# Timm17b Translocase of inner mitochondrial membrane 17b in Rattus norvegicus

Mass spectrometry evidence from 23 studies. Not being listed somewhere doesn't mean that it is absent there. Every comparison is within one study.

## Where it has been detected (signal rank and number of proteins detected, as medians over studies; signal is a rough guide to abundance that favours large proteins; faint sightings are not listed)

* ovary — rank 1300 of 2400 (1 study)
* kidney tubules — rank 2100 of 5900 (1 study)
* cultured neuronal cells — rank 2300 of 6300 (1 study)
* INS-1E cells — rank 3000 of 10000 (1 study)
* submandibular gland — rank 2000 of 4700 (1 study)
* glomerulus — rank 2400 of 6200 (1 study)
* atrial cardiomyocytes — rank 2100 of 4400 (1 study)
* cerebellum molecular layer — rank 2300 of 5100 (1 study)
* bone marrow mesenchymal stromal cells — rank 2800 of 7300 (1 study)
* NR8383 cells — rank 2700 of 6000 (1 study)
* cardiomyocytes — rank 2200 of 4000 (1 study)
* cerebellar white matter — rank 2500 of 4900 (1 study)
* liver — rank 2500 of 4100 (3 studies, 2300 to 3900)
* hippocampus — rank 3500 of 6800 (4 studies, 3100 to 5500)
* kidney — rank 3600 of 6500 (2 studies, 2700 to 4500)
* neurointermediate lobe of pituitary — rank 3900 of 6800 (1 study)
* INS-1 cells — rank 3500 of 5000 (1 study)

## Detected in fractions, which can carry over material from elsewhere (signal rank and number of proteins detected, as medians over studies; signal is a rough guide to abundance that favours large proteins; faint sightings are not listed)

* INS-1E cells, nucleus — rank 1200 of 9300 (1 study)
* INS-1E cells, membranes — rank 1600 of 9300 (1 study)

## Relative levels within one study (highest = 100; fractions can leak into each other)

* fractions of INS-1E cells: nucleus 100, membranes 54, whole 25

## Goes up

* rat RCS chondrosarcoma cells | Torin1 vs untreated, Tex264 knockout | 1.8× (n=4)

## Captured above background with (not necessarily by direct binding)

* streptavidin pull-downs of pacSph-labelled sphingolipid-protein complexes from Sgpl1-knockout rat Ins1E cells | UV crosslinking vs no UV, after pacSph labelling | 11× (n=4, technical repeats)

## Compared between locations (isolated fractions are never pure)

* Rattus norvegicus INS-1E cells | membrane fraction vs total lysate | 1.7× higher (n=3)
* Rattus norvegicus INS-1E cells | nucleus vs total lysate | 3.8× higher (n=3)
* Rattus norvegicus | lung vs kidney | 2.3× lower (n=4)
* Rattus norvegicus | testis vs kidney | 2× lower (n=4)